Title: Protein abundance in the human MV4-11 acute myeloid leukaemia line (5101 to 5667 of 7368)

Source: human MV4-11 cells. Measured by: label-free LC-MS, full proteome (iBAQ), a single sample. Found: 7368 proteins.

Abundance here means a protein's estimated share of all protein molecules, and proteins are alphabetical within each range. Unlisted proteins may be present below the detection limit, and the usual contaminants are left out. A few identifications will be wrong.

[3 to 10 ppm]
  A6NP81
  ABCC1, Multidrug resistance-associated protein 1
  ABCC4, ATP-binding cassette sub-family C member 4
  ABHD5, 1-acylglycerol-3-phosphate O-acyltransferase ABHD5
  ABI2, Abl interactor 2
  ABL2, Tyrosine-protein kinase ABL2
  ACBD5, Acyl-CoA-binding domain-containing protein 5
  ACOT11, Acyl-coenzyme A thioesterase 11
  ACTA1/ACTC1/ACTA2/…, Actin, alpha skeletal muscle
  ACTBL2, Beta-actin-like protein 2
  ACTR6, Actin-related protein 6
  ADAM17, Disintegrin and metalloproteinase domain-containing protein 17
  ADAM9, Disintegrin and metalloproteinase domain-containing protein 9
  ADCK5, Uncharacterized aarF domain-containing protein kinase 5
  AFF4, AF4/FMR2 family member 4
  AFTPH, Aftiphilin
  AGRN, Agrin
  AHCYL2, Adenosylhomocysteinase 3
  AKAP10, A-kinase anchor protein 10, mitochondrial
  ALCAM, CD166 antigen
  ALDH3B1, Aldehyde dehydrogenase family 3 member B1
  ALG10/ALG10B, Dol-P-Glc:Glc(2)Man(9)GlcNAc(2)-PP-Dol alpha-1,2-glucosyltransferase
  ALG11, GDP-Man:Man(3)GlcNAc(2)-PP-Dol alpha-1,2-mannosyltransferase
  ALG12, Dol-P-Man:Man(7)GlcNAc(2)-PP-Dol alpha-1,6-mannosyltransferase
  ALKBH8, tRNA (carboxymethyluridine(34)-5-O)-methyltransferase ALKBH8
  AMFR, E3 ubiquitin-protein ligase AMFR
  AMMECR1L, AMMECR1-like protein
  ANKIB1, Ankyrin repeat and IBR domain-containing protein 1
  ANKRD44, Serine/threonine-protein phosphatase 6 regulatory ankyrin repeat subunit B
  ANKS1A, Ankyrin repeat and SAM domain-containing protein 1A
  AP4B1, AP-4 complex subunit beta-1
  AP4S1, AP-4 complex subunit sigma-1
  AP5S1, AP-5 complex subunit sigma-1
  AP5Z1, AP-5 complex subunit zeta-1
  APBA3, Amyloid-beta A4 precursor protein-binding family A member 3
  APOBEC3F, DNA dC->dU-editing enzyme APOBEC-3F
  APOBEC3G, DNA dC->dU-editing enzyme APOBEC-3G
  ARF5, ADP-ribosylation factor 5
  ARFGEF2, Brefeldin A-inhibited guanine nucleotide-exchange protein 2
  ARHGAP25, Rho GTPase-activating protein 25
  ARHGEF16, Rho guanine nucleotide exchange factor 16
  ARK2N, Protein ARK2N
  ARL6IP4, ADP-ribosylation factor-like protein 6-interacting protein 4
  ARMH3, Armadillo-like helical domain-containing protein 3
  ARPIN, Arpin
  ATF7, Cyclic AMP-dependent transcription factor ATF-7
  ATG2A, Autophagy-related protein 2 homolog A
  ATP11C, Phospholipid-transporting ATPase IG
  ATP1B1, Sodium/potassium-transporting ATPase subunit beta-1
  ATP2B1, Plasma membrane calcium-transporting ATPase 1
  ATP2C1, Calcium-transporting ATPase type 2C member 1
  ATPAF2, ATP synthase mitochondrial F1 complex assembly factor 2
  AURKA, Aurora kinase A
  B3GALT6, Beta-1,3-galactosyltransferase 6
  B3GLCT, Beta-1,3-glucosyltransferase
  B4GALT3, Beta-1,4-galactosyltransferase 3
  B4GALT5, Beta-1,4-galactosyltransferase 5
  BAG3, BAG family molecular chaperone regulator 3
  BANP, Protein BANP
  BAZ2B, Bromodomain adjacent to zinc finger domain protein 2B
  BCAP29, B-cell receptor-associated protein 29
  BCAS3, BCAS3 microtubule associated cell migration factor
  BCL2L11, Bcl-2-like protein 11
  BIRC2, Baculoviral IAP repeat-containing protein 2
  BRAF, Serine/threonine-protein kinase B-raf
  BRMS1L, Breast cancer metastasis-suppressor 1-like protein
  BSCL2, Seipin
  BST2, Bone marrow stromal antigen 2
  BUB1B, Mitotic checkpoint serine/threonine-protein kinase BUB1 beta
  C19orf12, Protein C19orf12
  C1orf122, Uncharacterized protein C1orf122
  C1orf174, UPF0688 protein C1orf174
  C1orf52, UPF0690 protein C1orf52
  C9JYP6
  CABIN1, Calcineurin-binding protein cabin-1
  CALCOCO1, Calcium-binding and coiled-coil domain-containing protein 1
  CAMK1D, Calcium/calmodulin-dependent protein kinase type 1D
  CAMKMT, Calmodulin-lysine N-methyltransferase
  CAMLG, Guided entry of tail-anchored proteins factor CAMLG
  CARNMT1, Carnosine N-methyltransferase
  CASK, Peripheral plasma membrane protein CASK
  CASP8, Caspase-8
  CCDC61, Centrosomal protein CCDC61
  CCNL1, Cyclin-L1
  CCNL2, Cyclin-L2
  CD276, CD276 antigen
  CD3D, T-cell surface glycoprotein CD3 delta chain
  CD3E, T-cell surface glycoprotein CD3 epsilon chain
  CD5, T-cell surface glycoprotein CD5
  CDC40, Pre-mRNA-processing factor 17
  CDK16, Cyclin-dependent kinase 16
  CDK19, Cyclin-dependent kinase 19
  CEBPB, CCAAT/enhancer-binding protein beta
  CENPB, Major centromere autoantigen B
  CENPC, Centromere protein C
  CENPF, Centromere protein F
  CENPM, Centromere protein M
  CEP41, Centrosomal protein of 41 kDa
  CEP55, Centrosomal protein of 55 kDa
  CFAP36, Cilia- and flagella-associated protein 36
  CHD2, Chromodomain-helicase-DNA-binding protein 2
  CHD3, Chromodomain-helicase-DNA-binding protein 3
  CHFR, E3 ubiquitin-protein ligase CHFR
  CHI3L2, Chitinase-3-like protein 2
  CHPF, Chondroitin sulfate synthase 2
  CHPF2, Chondroitin sulfate glucuronyltransferase
  CIT, Citron Rho-interacting kinase
  CLCC1, Chloride channel CLIC-like protein 1
  CLEC16A, Protein CLEC16A
  CLK3, Dual specificity protein kinase CLK3
  CMPK2, UMP-CMP kinase 2, mitochondrial
  CNOT4, CCR4-NOT transcription complex subunit 4
  CNOT6, CCR4-NOT transcription complex subunit 6
  COA1, Cytochrome c oxidase assembly factor 1 homolog
  COG3, Conserved oligomeric Golgi complex subunit 3
  CRELD1, Protein disulfide isomerase CRELD1
  CRELD2, Protein disulfide isomerase CRELD2
  CRTC2, CREB-regulated transcription coactivator 2
  CRYBG1, Beta/gamma crystallin domain-containing protein 1
  CSNK1G2, Casein kinase I isoform gamma-2
  CTDNEP1, CTD nuclear envelope phosphatase 1
  CWF19L2, CWF19-like protein 2
  CYB5R4, Cytochrome b5 reductase 4
  DDHD2, Triacylglycerol hydrolase DDHD2
  DDX56, Probable ATP-dependent RNA helicase DDX56
  DENND1A, DENN domain-containing protein 1A
  DENND4C, DENN domain-containing protein 4C
  DGCR8, Microprocessor complex subunit DGCR8
  DGUOK, Deoxyguanosine kinase, mitochondrial
  DHRS11, Dehydrogenase/reductase SDR family member 11
  DHRS13, Dehydrogenase/reductase SDR family member 13
  DHRSX, Polyprenol dehydrogenase
  DHTKD1, 2-oxoadipate dehydrogenase complex component E1
  DHX32, Putative pre-mRNA-splicing factor ATP-dependent RNA helicase DHX32
  DHX40, Probable ATP-dependent RNA helicase DHX40
  DICER1, Endoribonuclease Dicer
  DIPK2A, Divergent protein kinase domain 2A
  DMAC2, Distal membrane-arm assembly complex protein 2
  DMXL2, DmX-like protein 2
  DNAJA4, DnaJ homolog subfamily A member 4
  DNAJC17, DnaJ homolog subfamily C member 17
  DNAJC30, DnaJ homolog subfamily C member 30, mitochondrial
  DNASE1L1, Deoxyribonuclease-1-like 1
  DNLZ, DNL-type zinc finger protein
  DOP1B, Protein DOP1B
  DTL, Denticleless protein homolog
  DTX3L, E3 ubiquitin-protein ligase DTX3L
  EAF2, ELL-associated factor 2
  ECE1, Endothelin-converting enzyme 1
  EEF1AKMT2, EEF1A lysine methyltransferase 2
  EFCAB14, EF-hand calcium-binding domain-containing protein 14
  EIF4G3
  ENDOD1, Endonuclease domain-containing 1 protein
  ENTR1, Endosome-associated-trafficking regulator 1
  EPC2, Enhancer of polycomb homolog 2
  ERCC4, DNA repair endonuclease XPF
  ERCC6, DNA excision repair protein ERCC-6
  ERN1, Serine/threonine-protein kinase/endoribonuclease IRE1
  ESCO2, N-acetyltransferase ESCO2
  ESS2, Splicing factor ESS-2 homolog
  EXTL2, Exostosin-like 2
  FAM111A, Serine protease FAM111A
  FAM124A, Protein FAM124A
  FAM168A, Protein FAM168A
  FAM169A, Soluble lamin-associated protein of 75 kDa
  FAM193B, Protein FAM193B
  FAM3A, Protein FAM3A
  FAM8A1, Protein FAM8A1
  FANCD2, Fanconi anemia group D2 protein
  FBXL15, F-box/LRR-repeat protein 15
  FBXL6, F-box/LRR-repeat protein 6
  FBXL8, F-box/LRR-repeat protein 8
  FBXO30, F-box only protein 30
  FGFR1OP2, FGFR1 oncogene partner 2
  FHL3, Four and a half LIM domains protein 3
  FITM2, Acyl-coenzyme A diphosphatase FITM2
  FKBP11, Peptidyl-prolyl cis-trans isomerase FKBP11
  FKBPL, FK506-binding protein-like
  FLT3, Receptor-type tyrosine-protein kinase FLT3
  FLVCR1, Choline/ethanolamine transporter FLVCR1
  FYCO1, FYVE and coiled-coil domain-containing protein 1
  GALNT6, Polypeptide N-acetylgalactosaminyltransferase 6
  GAS7, Growth arrest-specific protein 7
  GCC2, GRIP and coiled-coil domain-containing protein 2
  GDE1, Glycerophosphodiester phosphodiesterase 1
  GGT6, Glutathione hydrolase 6
  GID8, Glucose-induced degradation protein 8 homolog
  GLCE, D-glucuronyl C5-epimerase
  GLT8D1, Glycosyltransferase 8 domain-containing protein 1
  GLTP, Glycolipid transfer protein
  GMNN, Geminin
  GNPAT, Dihydroxyacetone phosphate acyltransferase
  GOLGA4, Golgin subfamily A member 4
  GORAB, RAB6-interacting golgin
  GPATCH1, G patch domain-containing protein 1
  GPBP1L1, Vasculin-like protein 1
  GPRIN3, G protein-regulated inducer of neurite outgrowth 3
  GPSM1, G-protein-signaling modulator 1
  GRAP, GRB2-related adapter protein
  GRPEL2, GrpE protein homolog 2, mitochondrial
  GSDME, Gasdermin-E
  GTF2H1, General transcription factor IIH subunit 1
  GTF2H2C/GTF2H2, General transcription factor IIH subunit 2-like protein
  GTSE1, G2 and S phase-expressed protein 1
  GUF1, Translation factor GUF1, mitochondrial
  HAUS2, HAUS augmin-like complex subunit 2
  HELB, DNA helicase B
  HENMT1, Small RNA 2'-O-methyltransferase
  HERC1, Probable E3 ubiquitin-protein ligase HERC1
  HIF1AN, Hypoxia-inducible factor 1-alpha inhibitor
  HMGXB4, HMG domain-containing protein 4
  HPS5, BLOC-2 complex member HPS5
  HRAS, GTPase HRas
  HSDL1, Inactive hydroxysteroid dehydrogenase-like protein 1
  HSF2, Heat shock factor protein 2
  HSPBAP1, HSPB1-associated protein 1
  HYCC2, Hyccin 2
  ICOSLG, ICOS ligand
  IFT20, Intraflagellar transport protein 20 homolog
  IFT74, Intraflagellar transport protein 74 homolog
  IGF1R, Insulin-like growth factor 1 receptor
  IGFBP4, Insulin-like growth factor-binding protein 4
  IGSF8, Immunoglobulin superfamily member 8
  IKZF2, Zinc finger protein Helios
  IL17RA, Interleukin-17 receptor A
  ILRUN, Protein ILRUN
  ING3, Inhibitor of growth protein 3
  ING4, Inhibitor of growth protein 4
  INPP5K, Inositol polyphosphate 5-phosphatase K
  INTS2, Integrator complex subunit 2
  IQGAP3, Ras GTPase-activating-like protein IQGAP3
  IQSEC1, IQ motif and SEC7 domain-containing protein 1
  IRF9, Interferon regulatory factor 9
  ITFG1, T-cell immunomodulatory protein
  ITM2B, Integral membrane protein 2B
  ITSN1, Intersectin-1
  JAKMIP1, Janus kinase and microtubule-interacting protein 1
  KANSL3, KAT8 regulatory NSL complex subunit 3
  KAT2A, Histone acetyltransferase KAT2A
  KBTBD2, Kelch repeat and BTB domain-containing protein 2
  KBTBD4, Kelch repeat and BTB domain-containing protein 4
  KCTD15, BTB/POZ domain-containing protein KCTD15
  KCTD3, BTB/POZ domain-containing protein KCTD3
  KCTD9, BTB/POZ domain-containing protein KCTD9
  KDM2B, Lysine-specific demethylase 2B
  KDM4A, Lysine-specific demethylase 4A
  KDM5A, Lysine-specific demethylase 5A
  KDM6A, Lysine-specific demethylase 6A
  KHNYN, Protein KHNYN
  KIAA1191, Putative monooxygenase p33MONOX
  KIAA2013, Uncharacterized protein KIAA2013
  KIF3A, Kinesin-like protein KIF3A
  KIF3B, Kinesin-like protein KIF3B
  KIF5C, Kinesin heavy chain isoform 5C
  KLC2, Kinesin light chain 2
  KLHL11, Kelch-like protein 11
  KLHL22, Kelch-like protein 22
  KMT2A, Histone-lysine N-methyltransferase 2A
  KMT2D, Histone-lysine N-methyltransferase 2D
  KSR1, Kinase suppressor of Ras 1
  LAMP5, Lysosome-associated membrane glycoprotein 5
  LAT, Linker for activation of T-cells family member 1
  LDLR, Low-density lipoprotein receptor
  LGALSL, Galectin-related protein
  LILRB1, Leukocyte immunoglobulin-like receptor subfamily B member 1
  LIMK1, LIM domain kinase 1
  LIPA, Lysosomal acid lipase/cholesteryl ester hydrolase
  LLGL1, Lethal(2) giant larvae protein homolog 1
  LMAN2L, VIP36-like protein
  LPCAT1, Lysophosphatidylcholine acyltransferase 1
  LRR1, Leucine-rich repeat protein 1
  LRRC63, Leucine-rich repeat-containing protein 63
  LSM14B, Protein LSM14 homolog B
  LTN1, E3 ubiquitin-protein ligase listerin
  LYST, Lysosomal-trafficking regulator
  MAB21L1, Putative nucleotidyltransferase MAB21L1
  MAML1, Mastermind-like protein 1
  MAN1A1, Mannosyl-oligosaccharide 1,2-alpha-mannosidase IA
  MAN2A2, Alpha-mannosidase 2x
  MAP3K4, Mitogen-activated protein kinase kinase kinase 4
  MAP4K5, Mitogen-activated protein kinase kinase kinase kinase 5
  MAPT, Microtubule-associated protein tau
  MARF1, Meiosis regulator and mRNA stability factor 1
  MAST3, Microtubule-associated serine/threonine-protein kinase 3
  MBIP, MAP3K12-binding inhibitory protein 1
  MBNL3, Muscleblind-like protein 3
  MBOAT1, Membrane-bound glycerophospholipid O-acyltransferase 1
  MED13L, Mediator of RNA polymerase II transcription subunit 13-like
  MED26, Mediator of RNA polymerase II transcription subunit 26
  MFHAS1, Malignant fibrous histiocytoma-amplified sequence 1
  MFN1, Mitofusin-1
  MGA, MAX gene-associated protein
  MID1IP1, Mid1-interacting protein 1
  MKRN1, E3 ubiquitin-protein ligase makorin-1
  MLST8, Target of rapamycin complex subunit LST8
  MON1A, Vacuolar fusion protein MON1 homolog A
  MOSPD2, Motile sperm domain-containing protein 2
  MOV10, Helicase MOV-10
  MPHOSPH8, M-phase phosphoprotein 8
  MPRIP, Myosin phosphatase Rho-interacting protein
  MRFAP1, MORF4 family-associated protein 1
  MSL1, Male-specific lethal 1 homolog
  MTARC1, Mitochondrial amidoxime-reducing component 1
  MTCL2, Microtubule cross-linking factor 2
  MTF2, Metal-response element-binding transcription factor 2
  MTG2, Mitochondrial ribosome-associated GTPase 2
  MTHFS, 5-formyltetrahydrofolate cyclo-ligase
  MTMR1, Phosphatidylinositol-3-phosphate phosphatase MTMR1
  MTRF1, Peptide chain release factor 1, mitochondrial
  MYH14, Myosin-14
  MYO1D, Unconventional myosin-Id
  N4BP1, NEDD4-binding protein 1
  NAA16, N-alpha-acetyltransferase 16, NatA auxiliary subunit
  NAGLU, Alpha-N-acetylglucosaminidase
  NCKAP1, Nck-associated protein 1
  NCOA3, Nuclear receptor coactivator 3
  NCOA6, Nuclear receptor coactivator 6
  NCS1, Neuronal calcium sensor 1
  NECAP1, Adaptin ear-binding coat-associated protein 1
  NEK4, Serine/threonine-protein kinase Nek4
  NFATC2, Nuclear factor of activated T-cells, cytoplasmic 2
  NFATC2IP, NFATC2-interacting protein
  NGRN, Neugrin
  NLGN2/NLGN1, Neuroligin-2
  NOL4L, Nucleolar protein 4 like
  NR2F6, Nuclear receptor subfamily 2 group F member 6
  NSD2, Histone-lysine N-methyltransferase NSD2
  NT5C3A, Cytosolic 5'-nucleotidase 3A
  NTHL1, Endonuclease III-like protein 1
  NUDT9, ADP-ribose pyrophosphatase, mitochondrial
  NUF2, Kinetochore protein Nuf2
  NUFIP1, FMR1-interacting protein NUFIP1
  NVL, Nuclear valosin-containing protein-like
  NXF3, Nuclear RNA export factor 3
  OBI1, ORC ubiquitin ligase 1
  ORC6, Origin recognition complex subunit 6
  OSBPL2, Oxysterol-binding protein-related protein 2
  OTUD5, OTU domain-containing protein 5
  PANK2, Pantothenate kinase 2, mitochondrial
  PARP10, Protein mono-ADP-ribosyltransferase PARP10
  PARP4, Protein mono-ADP-ribosyltransferase PARP4
  PASK, PAS domain-containing serine/threonine-protein kinase
  PATZ1, POZ-, AT hook-, and zinc finger-containing protein 1
  PC, Pyruvate carboxylase, mitochondrial
  PEAK3, Protein PEAK3
  PECR, Peroxisomal trans-2-enoyl-CoA reductase
  PGS1, CDP-diacylglycerol--glycerol-3-phosphate 3-phosphatidyltransferase, mitochondrial
  PHF14, PHD finger protein 14
  PHLDA3, Pleckstrin homology-like domain family A member 3
  PHLPP1, PH domain leucine-rich repeat-containing protein phosphatase 1
  PI4KA, Phosphatidylinositol 4-kinase alpha
  PI4KB, Phosphatidylinositol 4-kinase beta
  PIEZO1, Piezo-type mechanosensitive ion channel component 1
  PIGB, GPI alpha-1,2-mannosyltransferase 3
  PIGO, GPI ethanolamine phosphate transferase 3, catalytic subunit
  PIK3C2A, Phosphatidylinositol 4-phosphate 3-kinase C2 domain-containing subunit alpha
  PIR, Pirin
  PITPNC1, Cytoplasmic phosphatidylinositol transfer protein 1
  PITX1, Pituitary homeobox 1
  PKMYT1, Membrane-associated tyrosine- and threonine-specific cdc2-inhibitory kinase
  PLEKHF2, Pleckstrin homology domain-containing family F member 2
  PLK1, Serine/threonine-protein kinase PLK1
  PLPP6, Polyisoprenoid diphosphate/phosphate phosphohydrolase PLPP6
  PLXDC2, Plexin domain-containing protein 2
  PLXNA1, Plexin-A1
  PNISR, Arginine/serine-rich protein PNISR
  PNPLA6, Patatin-like phospholipase domain-containing protein 6
  POLE2, DNA polymerase epsilon subunit 2
  POLR2M/MYZAP, DNA-directed RNA polymerase II subunit GRINL1A
  PON2, Serum paraoxonase/arylesterase 2
  POT1, Protection of telomeres protein 1
  POTEE, POTE ankyrin domain family member E
  PPFIBP2, Liprin-beta-2
  PRMT9, Protein arginine N-methyltransferase 9
  PROSER1, Proline and serine-rich protein 1
  PROSER2, Proline and serine-rich protein 2
  PROX1, Prospero homeobox protein 1
  PRPF18, Pre-mRNA-splicing factor 18
  PTK7, Inactive tyrosine-protein kinase 7
  PTPN12, Tyrosine-protein phosphatase non-receptor type 12
  PTPRE, Receptor-type tyrosine-protein phosphatase epsilon
  PUS10, tRNA pseudouridine synthase Pus10
  PUS7L, Pseudouridylate synthase PUS7L
  PXMP4, Peroxisomal membrane protein 4
  QPRT, Nicotinate-nucleotide pyrophosphorylase [carboxylating]
  RAB23, Ras-related protein Rab-23
  RAB33B, Ras-related protein Rab-33B
  RAB6B, Ras-related protein Rab-6B
  RAD1, Cell cycle checkpoint protein RAD1
  RAD51, DNA repair protein RAD51 homolog 1
  RAD51C, DNA repair protein RAD51 homolog 3
  RAI1, Retinoic acid-induced protein 1
  RALGAPA2, Ral GTPase-activating protein subunit alpha-2
  RALGAPB, Ral GTPase-activating protein subunit beta
  RAPGEF1, Rap guanine nucleotide exchange factor 1
  RAPGEF6, Rap guanine nucleotide exchange factor 6
  RB1CC1, RB1-inducible coiled-coil protein 1
  RBL2, Retinoblastoma-like protein 2
  RBM12B, RNA-binding protein 12B
  RBM15B, Putative RNA-binding protein 15B
  RBM19, Probable RNA-binding protein 19
  RBM23, Probable RNA-binding protein 23
  RBM45, RNA-binding protein 45
  RBSN, Rabenosyn-5
  RCOR2, REST corepressor 2
  RECQL5, ATP-dependent DNA helicase Q5
  RHBDF2, Inactive rhomboid protein 2
  RINT1, RAD50-interacting protein 1
  RMI1, RecQ-mediated genome instability protein 1
  RNF13, E3 ubiquitin-protein ligase RNF13
  RNF169, E3 ubiquitin-protein ligase RNF169
  RNLS, Renalase
  RPA3, Replication protein A 14 kDa subunit
  RPAP1, RNA polymerase II-associated protein 1
  RPF2, Ribosome production factor 2 homolog
  RRN3/RRN3P2, RNA polymerase I-specific transcription initiation factor RRN3
  RRP7A, Ribosomal RNA-processing protein 7 homolog A
  RUSC1, AP-4 complex accessory subunit RUSC1
  RUSF1, RUS family member 1
  RWDD2B, RWD domain-containing protein 2B
  SAC3D1, SAC3 domain-containing protein 1
  SAPCD2, Suppressor APC domain-containing protein 2
  SCAF1, Splicing factor, arginine/serine-rich 19
  SELENBP1, Methanethiol oxidase
  SEMA4D, Semaphorin-4D
  SEPTIN3, Neuronal-specific septin-3
  SERGEF, Secretion-regulating guanine nucleotide exchange factor
  SERINC3, Serine incorporator 3
  SESN2, Sestrin-2
  SETD2, Histone-lysine N-methyltransferase SETD2
  SETD5, Histone-lysine N-methyltransferase SETD5
  SETDB1, Histone-lysine N-methyltransferase SETDB1
  SETMAR, Histone-lysine N-methyltransferase SETMAR
  SEZ6L2, Seizure 6-like protein 2
  SGSH, N-sulphoglucosamine sulphohydrolase
  SHKBP1, SH3KBP1-binding protein 1
  SIAH1, E3 ubiquitin-protein ligase SIAH1
  SIDT2, SID1 transmembrane family member 2
  SIVA1, Apoptosis regulatory protein Siva
  SKA3, Spindle and kinetochore-associated protein 3
  SLC12A2, Solute carrier family 12 member 2
  SLC25A16, Solute carrier family 25 member 16
  SLC25A25, Mitochondrial adenyl nucleotide antiporter SLC25A25
  SLC25A33, Solute carrier family 25 member 33
  SLC25A35, Solute carrier family 25 member 35
  SLC25A37, Mitoferrin-1
  SLC25A44, Solute carrier family 25 member 44
  SLC25A52/SLC25A51, Mitochondrial nicotinamide adenine dinucleotide transporter SLC25A52
  SLC7A6, Y+L amino acid transporter 2
  SLC7A6OS, Probable RNA polymerase II nuclear localization protein SLC7A6OS
  SMAP1, Stromal membrane-associated protein 1
  SMARCAL1, SWI/SNF-related matrix-associated actin-dependent regulator of chromatin subfamily A-like protein 1
  SMG7, Nonsense-mediated mRNA decay factor SMG7
  SMPD2, Sphingomyelin phosphodiesterase 2
  SNX15, Sorting nexin-15
  SNX4, Sorting nexin-4
  SNX9, Sorting nexin-9
  SOS1, Son of sevenless homolog 1
  SP2, Transcription factor Sp2
  SP3, Transcription factor Sp3
  SPEN, Msx2-interacting protein
  SPINT1, Kunitz-type protease inhibitor 1
  SPINT2, Kunitz-type protease inhibitor 2
  SPNS3, Protein spinster homolog 3
  SRF, Serum response factor
  SSBP4, Single-stranded DNA-binding protein 4
  STARD7, StAR-related lipid transfer protein 7, mitochondrial
  STBD1, Starch-binding domain-containing protein 1
  STK11, Serine/threonine-protein kinase STK11
  STK3, Serine/threonine-protein kinase 3
  STK32C, Serine/threonine-protein kinase 32C
  STX8, Syntaxin-8
  SUN1, SUN domain-containing protein 1
  SUSD1, Sushi domain-containing protein 1
  SUSD3, Sushi domain-containing protein 3
  SYNE2, Nesprin-2
  SYTL1, Synaptotagmin-like protein 1
  TADA3, Transcriptional adapter 3
  TAF1, Transcription initiation factor TFIID subunit 1
  TAF3, Transcription initiation factor TFIID subunit 3
  TAF5, Transcription initiation factor TFIID subunit 5
  TAF6L, TAF6-like RNA polymerase II p300/CBP-associated factor-associated factor 65 kDa subunit 6L
  TAF7, Transcription initiation factor TFIID subunit 7
  TANGO6, Transport and Golgi organization protein 6 homolog
  TAPT1, Transmembrane anterior posterior transformation protein 1 homolog
  TBCK, TBC domain-containing protein kinase-like protein
  TBL1X, F-box-like/WD repeat-containing protein TBL1X
  TBPL1, TATA box-binding protein-like 1
  TCEA2, Transcription elongation factor A protein 2
  TEFM, Transcription elongation factor, mitochondrial
  TEX2, Testis-expressed protein 2
  TGS1, Trimethylguanosine synthase
  THAP12, 52 kDa repressor of the inhibitor of the protein kinase
  THEMIS, Protein THEMIS
  THTPA, Thiamine-triphosphatase
  THUMPD2, U6 snRNA (guanine-N(2))-methyltransferase THUMPD2
  TIMELESS, Protein timeless homolog
  TLK1, Serine/threonine-protein kinase tousled-like 1
  TMC8, Transmembrane channel-like protein 8
  TMEM126B, Complex I assembly factor TMEM126B, mitochondrial
  TMEM135, Transmembrane protein 135
  TMEM201, Transmembrane protein 201
  TMEM260, Protein O-mannosyl-transferase TMEM260
  TMEM263, Transmembrane protein 263
  TMEM268, Transmembrane protein 268
  TMEM59, Transmembrane protein 59
  TNFAIP3, Tumor necrosis factor alpha-induced protein 3
  TNPO2, Transportin-2
  TOMM40L, Mitochondrial import receptor subunit TOM40B
  TONSL, Tonsoku-like protein
  TP53I11, Tumor protein p53-inducible protein 11
  TP53I3, Quinone oxidoreductase PIG3
  TRAPPC10, Trafficking protein particle complex subunit 10
  TRIM5, Tripartite motif-containing protein 5
  TRIT1, tRNA dimethylallyltransferase
  TRPM2, Transient receptor potential cation channel subfamily M member 2
  TSC22D1, TSC22 domain family protein 1
  TSPAN14, Tetraspanin-14
  TSPAN32, Tetraspanin-32
  TSR3, 18S rRNA aminocarboxypropyltransferase
  TTC39B, Tetratricopeptide repeat protein 39B
  TTC7A, Tetratricopeptide repeat protein 7A
  TUT4, Terminal uridylyltransferase 4
  TUT7, Terminal uridylyltransferase 7
  UACA, Uveal autoantigen with coiled-coil domains and ankyrin repeats
  UBAC1, Ubiquitin-associated domain-containing protein 1
  UBE2Q1, Ubiquitin-conjugating enzyme E2 Q1
  UBN2, Ubinuclein-2
  UBR3, E3 ubiquitin-protein ligase UBR3
  UCKL1, Uridine-cytidine kinase-like 1
  UEVLD, Ubiquitin-conjugating enzyme E2 variant 3
  USP22, Ubiquitin carboxyl-terminal hydrolase 22
  USP37, Ubiquitin carboxyl-terminal hydrolase 37
  UTRN, Utrophin
  VAV3, Guanine nucleotide exchange factor VAV3
  VMA22, Vacuolar ATPase assembly protein VMA22
  VPS39, Vam6/Vps39-like protein
  VPS8, Vacuolar protein sorting-associated protein 8 homolog
  VRK2, Serine/threonine-protein kinase VRK2
  WBP4, WW domain-binding protein 4
  WDR24, GATOR2 complex protein WDR24
  WDR7, WD repeat-containing protein 7
  WEE1, Wee1-like protein kinase
  WRN, Bifunctional 3'-5' exonuclease/ATP-dependent helicase WRN
  XXYLT1, Xyloside xylosyltransferase 1
  XYLT1, Xylosyltransferase 1
  ZBED1, E3 SUMO-protein ligase ZBED1
  ZBTB10, Zinc finger and BTB domain-containing protein 10
  ZBTB21, Zinc finger and BTB domain-containing protein 21
  ZC3H10, Zinc finger CCCH domain-containing protein 10
  ZC3H7B, Zinc finger CCCH domain-containing protein 7B
  ZC3H8, Zinc finger CCCH domain-containing protein 8
  ZCCHC3, Zinc finger CCHC domain-containing protein 3
  ZCCHC7, Zinc finger CCHC domain-containing protein 7
  ZDHHC13, Palmitoyltransferase ZDHHC13
  ZFP64, Zinc finger protein 64
  ZFYVE1, Zinc finger FYVE domain-containing protein 1
  ZFYVE21, Zinc finger FYVE domain-containing protein 21
  ZKSCAN8, Zinc finger protein with KRAB and SCAN domains 8
  ZNF131, Zinc finger protein 131
  ZNF22, Zinc finger protein 22
  ZNF316, Zinc finger protein 316
  ZNF511, Zinc finger protein 511
  ZNF629, Zinc finger protein 629
  ZNF8, Zinc finger protein 8

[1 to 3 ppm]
  CEP97, Centrosomal protein of 97 kDa
  DENND4B, DENN domain-containing protein 4B